CCDC112 Coiled-coil domain-containing protein 112, Homo sapiens

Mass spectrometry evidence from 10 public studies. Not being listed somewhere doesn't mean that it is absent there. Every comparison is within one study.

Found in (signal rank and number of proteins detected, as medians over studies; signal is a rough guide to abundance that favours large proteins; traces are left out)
• chorionic villi: rank 220 of 1500 (1 study)
• urinary bladder: rank 580 of 1600 (1 study)
• decidua: rank 760 of 1900 (1 study)
• iPSC-derived dopaminergic neurons: rank 4100 of 8800 (1 study)
• Hs 578T cells: rank 3400 of 5500 (1 study)
• iPSC-derived cardiomyocytes: rank 6200 of 11000 (1 study)

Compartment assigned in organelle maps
• centrosome: HEK293 cells

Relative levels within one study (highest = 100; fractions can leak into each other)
• MDA-MB-468 cells 100, MDA-MB-453 cells 95, BT-549 cells 72, HCC2157 cells 63, down to SUM185PE cells 49
• Jurkat cells 100, MOLT-4 cells 95, TANOUE cells 77, MOLT-3 cells 67, down to COG-LL-355h cells 11

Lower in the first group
• Ngn2-induced neurons (18 days) vs hiPSCs, in human hiPSC-derived Ngn2-induced neurons vs human hiPSCs: 3.9-fold (n=2)